== Tryptophanyl-tRNA synthetase (Aats-trp) in Drosophila melanogaster ==

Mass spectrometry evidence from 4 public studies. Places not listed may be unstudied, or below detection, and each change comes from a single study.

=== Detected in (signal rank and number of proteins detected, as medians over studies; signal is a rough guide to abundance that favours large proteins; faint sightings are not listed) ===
* midgut [no. 1000 of 2400 (1 study)]
* head [no. 1500 of 5300 (1 study)]
* whole body [no. 1600 of 3100 (1 study)]

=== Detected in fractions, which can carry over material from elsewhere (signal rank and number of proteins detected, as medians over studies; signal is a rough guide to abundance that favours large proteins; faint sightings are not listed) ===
* L2-4 cells, soluble nuclear extract [no. 460 of 3800 (1 study)]
* L2-4 cells, cytoplasm [no. 450 of 3300 (1 study)]
* L2-4 cells, membranes [no. 570 of 3900 (1 study)]
* L2-4 cells, chromatin [no. 590 of 3400 (1 study)]